Zymomonas mobilis ZMO1273 (Amidohydrolase 3)

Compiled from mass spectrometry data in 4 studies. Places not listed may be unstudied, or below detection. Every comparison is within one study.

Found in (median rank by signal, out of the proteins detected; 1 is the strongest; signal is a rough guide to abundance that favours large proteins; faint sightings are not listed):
- cultured cells — rank 1100 of 1600 (2 studies, 1000 to 1200)

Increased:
- cellobiose-adapted growth vs glucose growth [cell pellets of Zymomonas mobilis ZM4 expressing Caulobacter crescentus glycosyl hydrolase GH3]: 3.4× (n=3)
- sucrose-adapted growth vs glucose growth [cell pellets of Zymomonas mobilis ZM4 expressing Caulobacter crescentus glycosyl hydrolase GH3]: 2.7× (n=3)

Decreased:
- sucrose-adapted growth vs glucose growth [extracellular fraction (culture supernatant) of Zymomonas mobilis ZM4 expressing Caulobacter crescentus glycosyl hydrolase GH3]: 1.7× (n=3)
- 25% hydrolysate vs minimal medium [Zymomonas mobilis ZM4 cultures grown anaerobically]: 1.5× (n=3)